## C4B63_52g33, ADP/ATP translocase, Trypanosoma cruzi

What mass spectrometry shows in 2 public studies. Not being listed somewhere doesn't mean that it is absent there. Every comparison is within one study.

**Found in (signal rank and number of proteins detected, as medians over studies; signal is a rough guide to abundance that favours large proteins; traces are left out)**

trypomastigotes [no. 1200 of 2300 (1 study)]
cultured cells [no. 1600 of 3200 (1 study)]

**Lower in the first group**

metacyclic trypomastigotes vs epimastigotes — Trypanosoma cruzi Sylvio X10 metacyclic trypomastigotes purified from culture vs Trypanosoma cruzi Sylvio X10 epimastigotes from axenic culture — 2.2-fold (n=4)
amastigotes vs epimastigotes — Trypanosoma cruzi Sylvio X10 amastigotes purified from infected H9-C2 cardiomyocyte cultures vs Trypanosoma cruzi Sylvio X10 epimastigotes from axenic culture — 3.7-fold (n=4)
cell-derived trypomastigotes vs epimastigotes — Trypanosoma cruzi Sylvio X10 cell culture-derived trypomastigotes from infected H9-C2 cardiomyocyte cultures vs Trypanosoma cruzi Sylvio X10 epimastigotes from axenic culture — 3.3-fold (n=4)